yap-1 Yes-associated protein homolog 1, Caenorhabditis elegans

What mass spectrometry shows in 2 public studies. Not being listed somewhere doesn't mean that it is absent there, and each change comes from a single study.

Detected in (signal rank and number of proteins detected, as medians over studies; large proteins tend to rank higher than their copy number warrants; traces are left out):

• whole organism — #2400 of 4500 (1 study)

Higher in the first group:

• whole adult C. elegans worms; day 5 vs day 1 of adulthood, wild type: 3.2× (n=4)
• whole adult C. elegans worms; daf-2(e1370) vs wild type, both at day 15 of adulthood: quantified only in daf-2 day 15 (n=4)